## ACOT2 (Acyl-coenzyme A thioesterase 2, mitochondrial), Homo sapiens

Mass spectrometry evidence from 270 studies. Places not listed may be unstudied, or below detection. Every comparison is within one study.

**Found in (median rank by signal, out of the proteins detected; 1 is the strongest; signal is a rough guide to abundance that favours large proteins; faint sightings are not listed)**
• adipocytes — no. 97 of 3700 (2 studies, 86 to 110)
• hepatocyte spheroids — no. 160 of 3700 (1 study)
• type 1 skeletal muscle fibers — no. 120 of 1900 (1 study)
• right atrium — no. 210 of 5200 (2 studies, 200 to 220)
• left atrium — no. 210 of 5300 (1 study)
• right ventricle myocardium — no. 150 of 2600 (1 study)
• D283 Med cells — no. 340 of 9600 (1 study)
• type 2 skeletal muscle fibers — no. 180 of 1900 (1 study)
• kidney cortex — no. 320 of 6200 (1 study)
• myocardium — no. 220 of 2800 (1 study)
• C3A cells — no. 270 of 3400 (1 study)
• subcutaneous adipose tissue — no. 290 of 3600 (2 studies, 150 to 440)
• left ventricle — no. 360 of 5000 (3 studies, 180 to 2400)
• visceral adipose tissue — no. 250 of 2500 (1 study)
• cardiac organoids — no. 450 of 6600 (1 study)
• 92-1 cells — no. 330 of 2900 (1 study)
• heart left ventricle — no. 470 of 5500 (3 studies, 220 to 4700)
• skeletal muscle — no. 280 of 1900 (7 studies, 200 to 1100)
• kidney — no. 450 of 3900 (3 studies, 140 to 4400)
• iPSC-derived cardiomyocytes — no. 580 of 6200 (3 studies, 500 to 3100)
• A549 cells (Homo sapiens with Human adenovirus C serotype 5) — no. 580 of 5600 (1 study)
• liver — no. 550 of 4800 (14 studies, middle half 330 to 1900)
• jejunal enterocytes — no. 670 of 6200 (1 study)
• left ventricle myocardium — no. 380 of 1800 (2 studies, 340 to 420)
• fibroblasts (Homo sapiens with Human betaherpesvirus 5) — no. 800 of 6900 (1 study)
• OV231 cells — no. 830 of 7200 (1 study)
• UPMD2 cells — no. 550 of 3200 (1 study)
• muscle-tendon tissue — no. 560 of 3000 (1 study)
• mobilized peripheral blood CD34+ cells — no. 940 of 8300 (1 study)
• ovarian tumor — no. 980 of 8900 (1 study)
• bladder cancer cell lines — no. 730 of 4900 (1 study)
• A549-ACE2 cells (Homo sapiens with Severe acute respiratory syndrome-related coronavirus) — no. 810 of 5700 (1 study)
• bone marrow mesenchymal stromal cells — no. 820 of 5800 (1 study)
• pancreatic islets — no. 850 of 5800 (2 studies)
• A549-hACE2 cells — no. 920 of 6700 (1 study)
• NCI-H660 cells — no. 1100 of 9500 (1 study)
• skeletal muscle fibers — no. 490 of 1800 (5 studies, 300 to 600)
• A549-hACE2 cells (Homo sapiens with Severe acute respiratory syndrome coronavirus 2) — no. 950 of 6700 (1 study)
• melanoma — no. 1000 of 7300 (1 study)
• UPMM3 cells — no. 670 of 3200 (1 study)
• PEO1 cells — no. 960 of 6300 (1 study)
• hepatocytes — no. 810 of 4300 (4 studies, 130 to 1600)
• synovial fibroblasts — no. 970 of 6000 (1 study)
• colon mucosa — no. 710 of 3100 (2 studies, 710 to 720)
• UPMM2 cells — no. 720 of 3000 (1 study)
• proximal tubular epithelial cells — no. 1100 of 6400 (1 study)
• induced hepatocytes — no. 1000 of 5900 (1 study)
• jejunal mucosa — no. 1100 of 6400 (1 study)
• synovial membrane — no. 1100 of 7000 (1 study)
• pancreatic cancer cells — no. 1100 of 6300 (1 study)
• iPSC-derived microglia — no. 1100 of 6500 (1 study)
• exocrine pancreas — no. 1100 of 6700 (1 study)
• 3D bone model — no. 860 of 3300 (1 study)
• liver microtissues — no. 540 of 1300 (1 study)
• hippocampal graft (Homo sapiens with Mus musculus) — no. 1300 of 7600 (1 study)
• A549 cells (Homo sapiens with Simian adenovirus Y25 with Severe acute respiratory syndrome coronavirus 2) — no. 1200 of 6400 (1 study)
• RPE1 cells — no. 850 of 3000 (2 studies, 310 to 1400)
• A549 cells — no. 1300 of 6700 (12 studies, middle half 1100 to 1900)
• SCaBER cells — no. 1200 of 5400 (1 study)
• leukemic stem/progenitor cells — no. 1400 of 7800 (1 study)
• mammary gland — no. 500 of 950 (1 study)
• OVCAR-3 cells — no. 1400 of 7300 (1 study)
• pancreatic neuroendocrine neoplasm — no. 1400 of 7000 (1 study)
• mammary xenograft tumor (Homo sapiens with Mus musculus) — no. 1500 of 8100 (1 study)
• fibroblasts — no. 1400 of 7300 (3 studies, 790 to 2500)
• hepatic stellate cells — no. 1300 of 6400 (1 study)
• mitral valve — no. 910 of 3000 (1 study)
• peripheral blood leukemia cells — no. 1300 of 5600 (2 studies, 1200 to 1300)
• prefrontal cortex — no. 680 of 1600 (1 study)
• CD34+ hematopoietic stem/progenitor cells — no. 1400 of 7000 (1 study)
• DKFZ-BT66 cells — no. 1300 of 5700 (1 study)
• SET-2 cells — no. 1400 of 5900 (1 study)
• pancreatic stroma — no. 1300 of 5300 (1 study)
• Caco-2 cells — no. 1200 of 4700 (2 studies, 1200 to 1300)
• A549-ACE2 cells (Homo sapiens with Severe acute respiratory syndrome coronavirus 2) — no. 1400 of 5400 (2 studies, 730 to 2000)
• HepaRG cells — no. 880 of 2200 (3 studies, 550 to 970)
• pancreatic cancer cell lines — no. 1100 of 3500 (1 study)
• Kasumi-1 cells — no. 1300 of 4500 (2 studies)
• T2 cells — no. 1300 of 4700 (1 study)
• A549-ACE2 cells — no. 1400 of 5400 (2 studies, 810 to 2100)
• CD34+ bone marrow cells — no. 1300 of 4100 (1 study)
• HFFF2 cells — no. 1600 of 6700 (1 study)
• H4 cells — no. 1400 of 5100 (1 study)
• SGBS preadipocytes — no. 1000 of 2600 (1 study)
• H1299 cells — no. 1800 of 7500 (2 studies, 1500 to 2100)
• SF188 cells — no. 1100 of 2800 (1 study)
• temporal cortex — no. 1500 of 5300 (1 study)
• naive T cells — no. 1500 of 5400 (1 study)
• iPSC-derived cardiac cells — no. 1700 of 6800 (1 study)
• SK-N-BE(2) cells — no. 1600 of 5600 (1 study)
• trigeminal ganglion — no. 1000 of 2300 (1 study)
• lymph node perfusate — no. 820 of 1500 (1 study)
• aortic smooth muscle cells — no. 1500 of 5300 (1 study)
• OV81.2 cells — no. 1800 of 7200 (1 study)
• skin — no. 1300 of 3700 (3 studies, 1200 to 3000)
• RCC4 cells — no. 1700 of 6300 (1 study)
• AML blasts — no. 1500 of 5000 (1 study)
• BxPC-3 cells — no. 1300 of 3400 (2 studies)
• HFF cells infected with parasites (Toxoplasma gondii with Homo sapiens) — no. 1400 of 4000 (1 study)
• 293T cells — no. 1200 of 3200 (1 study)
• memory T cells — no. 1700 of 5500 (1 study)
• SK-N-BE(2) cells (Homo sapiens with Human alphaherpesvirus 3) — no. 1700 of 5600 (1 study)
• MRC-5 cells (Homo sapiens with Simian adenovirus Y25 with Severe acute respiratory syndrome coronavirus 2) — no. 1700 of 5900 (1 study)
• metastatic pancreatic ductal adenocarcinoma tumor — no. 1900 of 7000 (1 study)
• MRC-5 cells — no. 1700 of 5900 (1 study)
• SK-HEP-1 cells — no. 1400 of 3600 (1 study)
• LGG275 astrocytoma cells — no. 1700 of 5300 (1 study)
• bone marrow plasma cells — no. 1400 of 3900 (1 study)
• GSC456 glioblastoma stem cells — no. 1900 of 7000 (1 study)
• craniopharyngioma — no. 1400 of 3600 (1 study)
• mature monocyte-derived dendritic cells (Homo sapiens with human herpesvirus 2) — no. 1400 of 3800 (1 study)
• HFFF-TERT fibroblasts (Homo sapiens with human cytomegalovirus) — no. 1800 of 5800 (1 study)
• mural thrombus — no. 970 of 1700 (1 study)
• monocyte-derived macrophages — no. 1800 of 5800 (4 studies, 1100 to 2100)
• acute myeloid leukemia cells — no. 1600 of 4300 (1 study)
• aortic endothelial cells — no. 1500 of 3700 (1 study)
• mesenchymal stem cells — no. 2000 of 6800 (3 studies, 1600 to 3300)
• coronary artery smooth muscle cells — no. 1500 of 3600 (2 studies, 1200 to 1700)
• OCI-AML5 cells — no. 1900 of 5900 (1 study)
• BE(2)-C cells — no. 1800 of 5400 (2 studies, 1700 to 1900)
• LM2 cells — no. 2100 of 7100 (1 study)
• mature monocyte-derived dendritic cells (Homo sapiens with human herpesvirus 1) — no. 1500 of 3800 (1 study)
• thyroid — no. 1100 of 1900 (2 studies, 880 to 1300)
• KG-1 cells — no. 2000 of 6000 (1 study)
• HFFF-TERT fibroblasts — no. 2100 of 6900 (2 studies, 1900 to 2300)
• THP-1 macrophages — no. 1800 of 4800 (3 studies, 1700 to 3600)
• HK-2 cells — no. 1800 of 4600 (2 studies, 650 to 2900)
• infrarenal aorta — no. 1300 of 2300 (1 study)
• heart — no. 1300 of 2500 (2 studies, 240 to 2400)
• ARPE-19 cells — no. 2400 of 8300 (1 study)
• mature monocyte-derived dendritic cells — no. 1700 of 3800 (1 study)
• CD8+ T cell clones — no. 1400 of 2800 (1 study)
• thoracic aorta — no. 2200 of 6800 (1 study)
• HFFF-TERT fibroblasts (Homo sapiens with Vaccinia virus) — no. 2300 of 6900 (2 studies, 2100 to 2500)
• ML-2 cells — no. 2100 of 5800 (1 study)
• DKFZ-BT40 cells — no. 2100 of 5600 (1 study)
• tumor — no. 2200 of 6200 (1 study)
• colorectal cancer organoid cells — no. 1500 of 3000 (1 study)
• SK-MEL-28 cells — no. 1600 of 3100 (1 study)
• monocyte-derived mature dendritic cells (Homo sapiens with Human alphaherpesvirus 2) — no. 1700 of 3900 (1 study)
• HFFF-TERT fibroblasts (Homo sapiens with Human betaherpesvirus 5) — no. 2400 of 7000 (2 studies, 1800 to 2900)
• cultured breast cell line — no. 2400 of 6900 (1 study)
• BT-20 cells — no. 2500 of 8100 (1 study)
• SW480 and SW620 cells — no. 1700 of 3700 (1 study)
• monocyte-derived mature dendritic cells (Homo sapiens with Human alphaherpesvirus 1) — no. 1800 of 3900 (1 study)
• Hs 578T cells — no. 2100 of 5600 (2 studies, 1300 to 3000)
• A673 cells — no. 2300 of 6300 (1 study)
• fibroblasts (Homo sapiens with Murine respirovirus) — no. 2500 of 7300 (1 study)
• Ramos cells — no. 2200 of 5500 (2 studies)
• Tig120 fibroblasts — no. 1700 of 3500 (1 study)
• KG-1a cells — no. 2300 of 6000 (1 study)
• MOLM-13 cells — no. 2300 of 5800 (1 study)
• cartilage chondrocytes — no. 1700 of 3100 (1 study)
• thymus — no. 1700 of 3100 (1 study)
• SH-SY5Y cells — no. 2700 of 7500 (5 studies, 1900 to 3500)
• VCaP cells — no. 2600 of 7100 (1 study)
• monocyte-derived mature dendritic cells — no. 1900 of 3900 (1 study)
• AMO-1 cells — no. 2200 of 5300 (1 study)
• U-87 MG cells — no. 1700 of 3000 (1 study)
• Calu-3 cells (Homo sapiens with Severe acute respiratory syndrome coronavirus 2) — no. 2400 of 5700 (2 studies)
• organotypic epidermis — no. 2600 of 6700 (1 study)
• patient-derived tumoroids — no. 2600 of 6600 (1 study)
• SD-1 cells — no. 2400 of 5700 (1 study)
• colorectal tumor — no. 2600 of 6600 (2 studies, 1100 to 4200)
• low-grade serous ovarian carcinoma cell lines — no. 2400 of 5500 (1 study)
• PL-21 cells — no. 2500 of 5700 (1 study)
• myotubes — no. 2300 of 4800 (1 study)
• HEK293T cells — no. 2900 of 7600 (7 studies, 780 to 5000)
• exocrine pancreas parenchyma — no. 1600 of 2500 (1 study)
• HEL92.1.7 cells — no. 2600 of 5800 (1 study)
• endothelial cells — no. 2200 of 4300 (1 study)
• MCF7 cells — no. 2900 of 6700 (4 studies, 2600 to 5400)
• QBI-293 cells — no. 3000 of 7000 (1 study)
• differentiated neural progenitor cells — no. 2700 of 5900 (1 study)
• blood neutrophils — no. 2500 of 5000 (1 study)
• fibroblasts (Homo sapiens with human cytomegalovirus) — no. 2900 of 6600 (1 study)
• luminal progenitor cells — no. 2800 of 5800 (1 study)
• liver sinusoidal endothelial cells — no. 3000 of 6800 (1 study)
• Mono-Mac-6 cells — no. 2900 of 6000 (1 study)
• T cells — no. 2400 of 4200 (2 studies, 2100 to 2800)
• OCI-AML2 cells — no. 2900 of 6100 (1 study)
• MDA-MB-231 cells — no. 2900 of 6000 (8 studies, middle half 2300 to 3400)
• frontal cortex — no. 2200 of 3300 (1 study)
• MM6 cells — no. 3000 of 5900 (1 study)
• NB4 cells — no. 3100 of 6000 (1 study)
• THP-1 macrophages (Homo sapiens with Vaccinia virus) — no. 3500 of 7200 (1 study)
• perirhinal cortex — no. 3000 of 4900 (1 study)
• HFFF2 cells (Homo sapiens with Human betaherpesvirus 5) — no. 3500 of 6800 (1 study)
• SIG-M5 cells — no. 3300 of 5800 (1 study)
• dermal fibroblasts — no. 3300 of 5900 (1 study)
• SKM-1 cells — no. 3400 of 6000 (1 study)
• RS4;11 cells — no. 3300 of 5800 (1 study)
• DLD-1 cells — no. 4000 of 7800 (2 studies, 3500 to 4400)
• interventricular septum — no. 3300 of 5400 (1 study)
• HT-1080 cells — no. 4400 of 8900 (1 study)
• EOL-1 cells — no. 3600 of 5900 (1 study)
• jejunal enteroids — no. 3900 of 6700 (1 study)
• K029A cells — no. 3900 of 6600 (1 study)
• HaCaT cells (Homo sapiens with Human alphaherpesvirus 1) — no. 3800 of 5800 (1 study)
• glioma stem cells — no. 4200 of 7000 (1 study)
• PC-3 cells — no. 4100 of 6500 (2 studies, 2100 to 6100)
• renal proximal tubular epithelial cells — no. 4400 of 7500 (1 study)
• OCI-AML3 cells — no. 4000 of 6000 (1 study)
• HaCaT cells — no. 3900 of 5800 (1 study)
• A375 cells — no. 3800 of 5500 (1 study)
• renal proximal tubular epithelial cells (Homo sapiens with BK polyomavirus) — no. 4500 of 7500 (1 study)
• OVCAR-8 cells — no. 4100 of 6000 (1 study)
• IMR-90 cells — no. 4800 of 7500 (1 study)
• urothelial cells — no. 5100 of 7500 (1 study)
• urothelial cells (Homo sapiens with BK polyomavirus) — no. 5200 of 7500 (1 study)
• 1321N1 cells — no. 6600 of 11000 (1 study)
• Huh7 cells — no. 7500 of 11000 (1 study)

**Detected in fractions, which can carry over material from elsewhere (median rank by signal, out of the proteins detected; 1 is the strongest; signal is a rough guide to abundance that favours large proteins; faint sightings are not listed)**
• liver, low-speed pellet — no. 270 of 3600 (1 study)
• liver, mitochondria — no. 150 of 520 (1 study)
• MDA-MB-231 cells, membranes — no. 560 of 4300 (1 study)
• PC-3 cells, membranes — no. 580 of 4600 (1 study)
• cerebral cortex, sarkosyl-insoluble fraction — no. 370 of 1800 (1 study)
• fibroblasts, mitochondria — no. 450 of 2300 (1 study)
• retinal pigment epithelium, mitochondria-enriched fraction — no. 910 of 4100 (1 study)
• HEK293 cells, soluble fraction — no. 1100 of 4300 (1 study)
• fibroblasts, organelles — no. 1600 of 6700 (1 study)
• fibroblasts, organelles (Homo sapiens with Murine respirovirus) — no. 1800 of 6700 (1 study)

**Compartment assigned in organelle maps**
• mitochondrion — MRC-5 cells, HFFF2 cells, fibroblasts, liver, HEK293 cells, SGBS adipocytes, iNeurons

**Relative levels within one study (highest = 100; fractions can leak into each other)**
• biliary tract cancer cell lines 100, bone cancer cell lines 62, soft tissue cancer cell lines 51, prostate cancer cell lines 47, down to endometrium cancer cell lines 16
• BT-549 cells 100, SK-BR-3 cells 70, MCF7 cells 64, HCC1569 cells 54, down to HCC1954 cells 36
• HCC2157 cells 100, BT-549 cells 96, SUM185PE cells 96, MDA-MB-453 cells 77, down to MDA-MB-468 cells 39
• hepatocytes 100, Kupffer cells 9, hepatic stellate cells 4, liver sinusoidal endothelial cells 1
• Kasumi-1 cells 100, SET-2 cells 99, MM1 cells 59, OCI-AML5 cells 56, down to UT-7 cells 5
• BE-13 cells 100, NALM-16 cells 79, HPB-ALL cells 79, COG-LL-355h cells 71, down to Jurkat cells 17
• HEK293T cells 100, SK-N-AS cells 84, Jurkat cells 11, CAL-33 cells 9
• adipocytes 100, white adipose tissue 3, stromal vascular fraction 2
• U2OS cells 100, RPE1 cells 40, HEK293T cells 35, HCT116 cells 2

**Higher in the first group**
• osteogenic induction for 14 days vs growth medium (day 0), mock control cells — human ASC/TERT1 adipose-derived mesenchymal stem cells carrying an empty vector — 2.2× (n=3)
• osteogenic induction for 14 days vs growth medium (day 0), control shRNA cells — human ASC/TERT1 adipose-derived mesenchymal stem cells carrying a control shRNA vector — 2.4× (n=3)
• rosiglitazone vs solvent control — adipocytes differentiated in culture from stromal vascular fraction cells of human subcutaneous adipose tissue — quantified only in rosiglitazone (n=7)
• E326K GCase overexpression vs empty vector — human Flp-In T-REx HEK293 cells inducibly expressing V5-FLAG-tagged GCase or empty vector — 1.5× (n=2)
• chronic heat stress 39 °C for 1 day vs 37 °C, Hsp90β knockout — human HEK293T cells — 2.1× (n=3)
• serum starvation (0.01% FBS, 1 day) vs complete medium — proliferative early-passage human IMR90 lung fibroblasts — 1.6× (n=3)
• induced hepatocytes vs iPSCs, both control — induced hepatocytes differentiated from human iPSCs in culture vs human induced pluripotent stem cells — 14× (n=5)
• day 8 vs day 0 of neuronal differentiation — H9 human embryonic stem cells differentiating into induced neurons by NGN2 induction — 1.4× (n=2)
• day 10 vs day 0 of neuronal differentiation — H9 human embryonic stem cells differentiating into induced neurons by NGN2 induction — 1.4× (n=2)
• day 12 vs day 0 of neuronal differentiation — H9 human embryonic stem cells differentiating into induced neurons by NGN2 induction — 1.4× (n=2)
• ATG12 knockout vs wild type — day-12 induced neurons derived from human H9 embryonic stem cells — 1.3× (n=3)
• day 60 vs day 5 of maturation, wild type — human iPSC-derived cardiomyocytes — 50× (n=3)
• day 60 vs day 5 of maturation, cTnC D65A mutant — human iPSC-derived cardiomyocytes — 40× (n=3)
• day 21 of neuronal differentiation vs undifferentiated iPSCs — human KOLF2.1J iPSCs differentiated into neurons in culture — 2× (n=5)
• day 28 of neuronal differentiation vs undifferentiated iPSCs — human KOLF2.1J iPSCs differentiated into neurons in culture — 1.8× (n=5)
• day 11 of differentiation vs day 0 iPSCs — human Ff-I01 iPSCs differentiated into hepatocyte-like cells in 2D culture — 1.9× (n=3)
• day 13 of differentiation vs day 0 iPSCs — human Ff-I01 iPSCs differentiated into hepatocyte-like cells in 2D culture — 5.4× (n=3)
• day 17 of differentiation vs day 0 iPSCs — human Ff-I01 iPSCs differentiated into hepatocyte-like cells in 2D culture — 12× (n=2)
• day 21 of differentiation vs day 0 iPSCs — human Ff-I01 iPSCs differentiated into hepatocyte-like cells in 2D culture — 9.7× (n=3)
• basal-out suspension culture vs Matrigel culture, both in differentiation medium for 6 days — human jejunal enteroids derived from adult stem cells — 2.9× (n=4)
• apical-out suspension culture vs Matrigel culture, both in differentiation medium for 6 days — human jejunal enteroids derived from adult stem cells — 3.3× (n=4)
• differentiation day 1 (24 h) vs proliferating myoblasts (day -1) — immortalized human KM155C25 skeletal muscle satellite cells — 1.3× (n=3)
• differentiation day 2 (48 h) vs proliferating myoblasts (day -1) — immortalized human KM155C25 skeletal muscle satellite cells — 1.5× (n=3)
• differentiation day 3 (72 h) vs proliferating myoblasts (day -1) — immortalized human KM155C25 skeletal muscle satellite cells — 1.6× (n=3)
• differentiation day 4 (96 h) vs proliferating myoblasts (day -1) — immortalized human KM155C25 skeletal muscle satellite cells — 1.9× (n=3)
• hepatocellular carcinoma vs intrahepatic cholangiocarcinoma on normal liver — fresh-frozen tumour tissue from patients with liver or bile duct cancers — 12× (n=6)
• compound T (48 h) vs DMSO — human LNCaP cells — 1.5× (n=3)
• M1 macrophages vs monocytes — monocyte-derived myeloid cells from healthy human blood donors vs monocytes from healthy human blood donors — 12× (n=3)
• M2 macrophages vs monocytes — monocyte-derived myeloid cells from healthy human blood donors vs monocytes from healthy human blood donors — 11× (n=3)
• interferon gamma (M1 polarisation) vs M-CSF-only control — surface proteins of human monocyte-derived macrophages differentiated in culture from CD14+ blood monocytes — 4.1× (n=2)
• CAF-induced MDSC vs immature dendritic cells — monocyte-derived myeloid cells from healthy human blood donors — 1.8× (n=3)
• PRLX-93936 (500 nM, 10 h) vs DMSO — human PANC-1 pancreatic cancer cells — 1.5× (n=3)
• 5 uM brequinar (24 h) vs DMSO — human PaTu-8902 pancreatic cancer cells — 1.3× (n=3)
• 500 nM brequinar (7 days) vs DMSO — human PaTu-8902 pancreatic cancer cells — 2.4× (n=3)
• 5 uM brequinar (7 days) vs DMSO — human PaTu-8902 pancreatic cancer cells — 2.8× (n=3)
• 5 uM brequinar (24 h) vs DMSO — human PaTu-8988T pancreatic cancer cells — 1.7× (n=3)
• rosiglitazone vs DMSO (8 days) — in vitro differentiated human SGBS adipocytes — 1.6× (n=3)
• 10 µM TBBPS vs DMSO (8 days) — in vitro differentiated human SGBS adipocytes — 1.6× (n=4)
• Pladienolide B (1.5 nM, 48 h) vs untreated — human SW620 colorectal adenocarcinoma cells — 1.5× (n=3)

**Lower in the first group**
• 3D culture vs 2D culture — human C3A hepatocellular carcinoma cells — 1.5× (n=3)
• primary colorectal cancer tumour vs normal colon tissue — formalin-fixed paraffin-embedded tissue from colorectal cancer patients — 1.7× (n=16)
• colorectal adenocarcinoma vs matched benign colonic mucosa — colorectal adenocarcinoma tissue of colorectal cancer patients vs colonic mucosa of colorectal cancer patients — 2.2× (n=15)
• FBL knockdown vs scrambled control, 96 h — cultured human cells — 1.3× (n=3)
• neoplastic parenchyma vs histologically healthy acinar parenchyma — microdissected parenchymal regions of pancreas from pancreatic ductal adenocarcinoma patients — 1.6× (n=9)
• high-dose deoxynivalenol vs DMSO vehicle — differentiated human HepaRG hepatocyte-like cells — quantified only in DMSO control (n=4)
• hydrogen peroxide (2 h, lysed 24 h later) vs untreated — proliferative early-passage human IMR90 lung fibroblasts — quantified only in untreated (n=3)
• squamous cell carcinoma vs adenocarcinoma — early-stage non-small cell lung cancer tumours — 1.4× (n=32)
• wild-type CXCR4 overexpression vs control — human MDA-MB-231 breast cancer cells — quantified only in Vector control (n=3)
• 48 h after enzymatic dissociation vs undissociated monolayer — human induced pluripotent stem cell-derived retinal pigment epithelium monolayers — 1.4× (n=3)
• palbociclib alone (enlarged) vs palbociclib plus Torin1 for 6 days — human RPE1 cells arrested in G1 with palbociclib — 1.5× (n=3)
• enlarged cells vs contact-inhibited cells, both in palbociclib for 6 days — human RPE1 cells arrested in G1 with palbociclib — 1.3× (n=3)
• chronic vs acute stimulation at day 6 — in vitro stimulated primary human T cells — 1.9× (n=3)

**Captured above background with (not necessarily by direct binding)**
• NS5 BioID vs negative control — BioID proximity-labelled proteins from human T-REx HEK293 cells — 6.7× (n=4)

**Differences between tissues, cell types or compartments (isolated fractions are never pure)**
• primary adipocytes vs stromal vascular fraction — Homo sapiens — 37× higher (n=7)
• membrane/organelle fraction vs cytosol, resting cells — Homo sapiens CD4+ T cells — 2.9× higher (n=3)
• hepatic stellate cells vs hepatocytes — Homo sapiens — 22× lower (n=3)
• liver sinusoidal endothelial cells vs hepatocytes — Homo sapiens — 140× lower (n=3)
• type II vs type I fibers, before training — Homo sapiens skeletal muscle — 1.5× lower (n=12)
• type II vs type I fibers, before training — Homo sapiens skeletal muscle — 1.6× lower (n=12)
• type 2 vs type 1 fibres, before training — Homo sapiens — 1.6× lower (n=4)